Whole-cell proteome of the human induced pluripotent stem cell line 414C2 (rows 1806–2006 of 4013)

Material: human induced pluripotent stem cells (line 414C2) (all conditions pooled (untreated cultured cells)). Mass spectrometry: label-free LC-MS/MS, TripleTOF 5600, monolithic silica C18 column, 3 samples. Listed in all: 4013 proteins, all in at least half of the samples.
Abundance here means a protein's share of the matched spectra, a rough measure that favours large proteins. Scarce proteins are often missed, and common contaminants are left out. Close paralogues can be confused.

1806. URB1: 0.012%
1807. OSBPL8: 0.012%
1808. NCKAP1: 0.012%
1809. GOLM1: 0.012%
1810. ACADSB: 0.012%
1811. CYB5B: 0.012%
1812. MICAL1: 0.012%
1813. AASDHPPT: 0.012%
1814. LGMN: 0.012%
1815. LRPAP1: 0.012%
1816. HECTD1: 0.012%
1817. RNF20: 0.012%
1818. PTGES2: 0.012%
1819. KYAT3: 0.012%
1820. CENPV: 0.012%
1821. CD81: 0.012%
1822. ZC3H14: 0.012%
1823. IMP3: 0.012%
1824. POLA2: 0.012%
1825. PRKAG1: 0.012%
1826. DAP3: 0.012%
1827. IQGAP2: 0.012%
1828. UBLCP1: 0.012%
1829. CHD1L: 0.012%
1830. ATL2: 0.012%
1831. SCAF8: 0.012%
1832. BIRC6: 0.012%
1833. CERT1: 0.012%
1834. FKBP2: 0.012%
1835. RAB21: 0.012%
1836. RPRD2: 0.012%
1837. DNAJC11: 0.012%
1838. WDR33: 0.012%
1839. DDX10: 0.012%
1840. ANAPC1: 0.012%
1841. PLEKHA5: 0.012%
1842. CDC23: 0.012%
1843. HMGA2: 0.012%
1844. EXOSC9: 0.012%
1845. RCL1: 0.012%
1846. TIMELESS: 0.012%
1847. TELO2: 0.012%
1848. MYO1E: 0.012%
1849. PTMS: 0.012%
1850. TOMM22: 0.012%
1851. MAP4K4: 0.012%
1852. GNPNAT1: 0.012%
1853. TRMT5: 0.012%
1854. ATP5MF: 0.012%
1855. S100A13: 0.012%
1856. HPF1: 0.012%
1857. RSF1: 0.012%
1858. SYAP1: 0.011%
1859. POLR2E: 0.011%
1860. IMPA1: 0.011%
1861. KIF1A: 0.011%
1862. GMDS: 0.011%
1863. PALS2: 0.011%
1864. UQCRB: 0.011%
1865. PRPF38A: 0.011%
1866. TUBB6: 0.011%
1867. GRWD1: 0.011%
1868. IDI1: 0.011%
1869. BCKDHB: 0.011%
1870. CLNS1A: 0.011%
1871. L1RE1: 0.011%
1872. DHX57: 0.011%
1873. NRDC: 0.011%
1874. SCRN1: 0.011%
1875. NDUFAB1: 0.011%
1876. NOP14: 0.011%
1877. TIAL1: 0.011%
1878. ORC2: 0.011%
1879. PSMF1: 0.011%
1880. EXOSC2: 0.011%
1881. WDR82: 0.011%
1882. DTYMK: 0.011%
1883. DNAJB11: 0.011%
1884. GIT1: 0.011%
1885. CAMKV: 0.011%
1886. SLTM: 0.011%
1887. THUMPD3: 0.011%
1888. PPP6C: 0.011%
1889. GSPT2: 0.011%
1890. IRF2BPL: 0.011%
1891. CHAF1B: 0.011%
1892. NOL9: 0.011%
1893. ATAD1: 0.011%
1894. WASHC4: 0.011%
1895. UTP6: 0.011%
1896. MESD: 0.011%
1897. PDCL3: 0.011%
1898. SEC22B: 0.011%
1899. SLK: 0.011%
1900. LIN7C: 0.011%
1901. VAC14: 0.011%
1902. CHLSN: 0.011%
1903. PAK2: 0.011%
1904. POLD2: 0.011%
1905. GSS: 0.011%
1906. MORF4L2: 0.011%
1907. EXOC5: 0.011%
1908. MTPN: 0.011%
1909. YARS2: 0.011%
1910. KIF22: 0.011%
1911. ZNF532: 0.011%
1912. TPD52: 0.011%
1913. AARS2: 0.011%
1914. BRD3: 0.011%
1915. WBP11: 0.011%
1916. FAM98A: 0.011%
1917. MRPL12: 0.011%
1918. MRPL13: 0.011%
1919. HMGN1: 0.011%
1920. HSDL1: 0.011%
1921. CHEK2: 0.011%
1922. RBM22: 0.011%
1923. NECTIN2: 0.011%
1924. UBE2A: 0.011%
1925. DERA: 0.011%
1926. NUCKS1: 0.011%
1927. ACBD3: 0.011%
1928. SHPK: 0.011%
1929. RBFOX2: 0.011%
1930. TACC3: 0.011%
1931. MTX1: 0.011%
1932. PSMD10: 0.011%
1933. SHMT1: 0.011%
1934. SUMO1: 0.011%
1935. KIF5C: 0.011%
1936. PRR36: 0.011%
1937. USP15: 0.011%
1938. SPAG7: 0.011%
1939. ESF1: 0.011%
1940. MRPL1: 0.011%
1941. UFSP2: 0.011%
1942. TRRAP: 0.011%
1943. NUP35: 0.011%
1944. TTI1: 0.011%
1945. SEH1L: 0.011%
1946. USP24: 0.011%
1947. KRT7: 0.011%
1948. IWS1: 0.011%
1949. TTF2: 0.011%
1950. CDV3: 0.011%
1951. PPME1: 0.011%
1952. SLC4A7: 0.011%
1953. LSG1: 0.011%
1954. NIT2: 0.011%
1955. SUN1: 0.011%
1956. CDK11B/CDK11A: 0.011%
1957. RAB34: 0.011%
1958. MSH3: 0.011%
1959. PDIA5: 0.011%
1960. MAK16: 0.011%
1961. YTHDF2: 0.011%
1962. NEDD8: 0.011%
1963. EXOSC3: 0.011%
1964. MAP2K2: 0.011%
1965. GTF3C5: 0.011%
1966. ZCCHC8: 0.011%
1967. ARID2: 0.011%
1968. CCNB1: 0.011%
1969. LSM5: 0.01%
1970. SF3B5: 0.01%
1971. KIFBP: 0.01%
1972. SNRPGP15: 0.01%
1973. EMC2: 0.01%
1974. POLD3: 0.01%
1975. CRTAP: 0.01%
1976. PAIP1: 0.01%
1977. PYM1: 0.01%
1978. ANAPC7: 0.01%
1979. TRIP6: 0.01%
1980. GTF2E2: 0.01%, detected in 2 of 3
1981. PPP1R8: 0.01%
1982. GNS: 0.01%
1983. AAMP: 0.01%
1984. AP3M1: 0.01%
1985. APOO: 0.01%
1986. SUMO3: 0.01%
1987. POLDIP2: 0.01%
1988. SNRPB2: 0.01%
1989. TRIP13: 0.01%
1990. ARPC3: 0.01%
1991. ATP6V1H: 0.01%
1992. PUDP: 0.01%
1993. MCFD2: 0.01%
1994. GGA2: 0.01%
1995. CDCA7L: 0.01%
1996. POLE: 0.01%
1997. GLRX5: 0.01%
1998. CIP2A: 0.01%
1999. FADS2: 0.01%
2000. POLR1C: 0.01%
2001. NIP7: 0.01%
2002. CLPX: 0.01%
2003. GPX8: 0.01%
2004. TMEM214: 0.01%
2005. SWAP70: 0.01%
2006. PPWD1: 0.01%